# A0A131XSV0 putative ras gtpase-activating protein-binding protein 2-like isoform x3 in Ixodes ricinus

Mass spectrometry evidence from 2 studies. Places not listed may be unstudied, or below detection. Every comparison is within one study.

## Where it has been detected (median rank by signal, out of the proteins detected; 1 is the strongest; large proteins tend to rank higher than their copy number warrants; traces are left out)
- midgut — rank 450 of 930 (2 studies, 430 to 480)

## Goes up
- midgut of adult female Ixodes ricinus ticks; 1 day of feeding vs unfed: 3.2x (n=3)
- midgut of adult female Ixodes ricinus ticks; 3 days of feeding vs unfed: 2.6x (n=3)